Title: Homo sapiens INPP5J (Phosphatidylinositol 4,5-bisphosphate 5-phosphatase A)

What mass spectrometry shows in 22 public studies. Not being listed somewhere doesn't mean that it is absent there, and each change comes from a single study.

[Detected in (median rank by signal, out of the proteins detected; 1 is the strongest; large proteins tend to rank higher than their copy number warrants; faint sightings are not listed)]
- SK-MEL-28 cells; no. 1500 of 11000 (1 study)
- LS180 cells; no. 2400 of 11000 (1 study)
- 1321N1 cells; no. 2500 of 11000 (1 study)
- white matter; no. 3700 of 6900 (1 study)
- right atrium; no. 3300 of 5300 (1 study)
- prefrontal cortex; no. 4700 of 8500 (1 study)
- germinal vesicle oocytes; no. 4100 of 6000 (1 study)
- iPSC-derived dopaminergic neurons; no. 5500 of 8800 (1 study)
- iPSC-derived neurons; no. 5100 of 7600 (2 studies, 4600 to 5700)
- prostate cancer cells; no. 6000 of 9600 (1 study)

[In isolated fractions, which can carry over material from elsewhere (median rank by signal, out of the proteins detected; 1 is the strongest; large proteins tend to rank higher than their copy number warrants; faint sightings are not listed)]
- hippocampus, RIPA buffer extract; no. 950 of 4200 (1 study)
- angular gyrus, sarkosyl-insoluble fraction; no. 2000 of 7500 (1 study)

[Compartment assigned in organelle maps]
- nucleus (UniProt gives cytoplasm); U2OS cells

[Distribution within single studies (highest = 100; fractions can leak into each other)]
- SK-BR-3 cells 100, LCC2 cells 80, HCC70 cells 60, HCC1937 cells 57, down to BT-549 cells 38
- T47D cells 100, HCC1419 cells 67, MCF7 cells 56, HCC1143 cells 54, down to SUM149PT cells 33

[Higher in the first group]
- H9 human embryonic stem cells differentiating into induced neurons by NGN2 induction | day 1 vs day 0 of neuronal differentiation | 1.7x (n=2)
- H9 human embryonic stem cells differentiating into induced neurons by NGN2 induction | day 2 vs day 0 of neuronal differentiation | 2.2x (n=2)
- human jejunal enteroids derived from adult stem cells | apical-out suspension culture vs Matrigel culture, both in differentiation medium for 6 days | quantified only in Apical-out enteroids (n=4)

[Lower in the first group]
- human HCT-116 colon cancer cells | CB039 (24 h) vs DMSO | 2x (n=4)
- human HCT-116 colon cancer cells | CB093 (24 h) vs DMSO | 2x (n=4)
- human HEK293T cells | cysteine-free medium vs complete medium (24 h) | 2x (n=4)
- H9 human embryonic stem cells differentiating into induced neurons by NGN2 induction | day 6 vs day 0 of neuronal differentiation | 1.6x (n=2)
- H9 human embryonic stem cells differentiating into induced neurons by NGN2 induction | day 8 vs day 0 of neuronal differentiation | 1.5x (n=2)
- H9 human embryonic stem cells differentiating into induced neurons by NGN2 induction | day 10 vs day 0 of neuronal differentiation | 1.3x (n=2)
- human KOLF2.1J iPSCs differentiated into neurons in culture | day 10 of neuronal differentiation vs undifferentiated iPSCs | 1.8x (n=5)
- human KOLF2.1J iPSCs differentiated into neurons in culture | day 14 of neuronal differentiation vs undifferentiated iPSCs | 2x (n=5)
- human KOLF2.1J iPSCs differentiated into neurons in culture | day 21 of neuronal differentiation vs undifferentiated iPSCs | 3.3x (n=5)
- human KOLF2.1J iPSCs differentiated into neurons in culture | day 28 of neuronal differentiation vs undifferentiated iPSCs | 3x (n=5)

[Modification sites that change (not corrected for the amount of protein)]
- S150 phosphorylation (Q15735): human BT-474 cells | 10% serum (10 min) vs untreated | 1.9x higher (n=4)
- S886 phosphorylation (Q15735): human OVCAR-8 ovarian cancer cells | brigatinib (2.5 µM, 24 h) vs untreated | 2.4x higher (n=3)
- S888 phosphorylation (Q15735): human OVCAR-8 ovarian cancer cells | brigatinib (2.5 µM, 24 h) vs untreated | 1.9x higher (n=3)
- S914 phosphorylation (Q15735): human Jurkat T cells | activation for 15 min vs unstimulated | 2.8x lower (n=3)
- S914 phosphorylation (Q15735): human Jurkat T cells | activation for 6 h vs unstimulated | 2.5x lower (n=3)
- S914 phosphorylation (Q15735): human Jurkat T cells | activation for 18 h vs unstimulated | 2.9x lower (n=3)
- S990 phosphorylation (Q15735): human BT-474 cells | 10% serum (10 min) vs untreated | 1.9x higher (n=4)
- S990 phosphorylation (Q15735): human ML-1 cells | 10% serum (10 min) vs untreated | 1.8x higher (n=4)
- S990 and/or S992 phosphorylation (Q15735): human OVCAR5 ovarian cancer cells | cisplatin for 24 h vs untreated, V5-CT45 cells | quantified only in CT45 cisplatin 24h (n=4)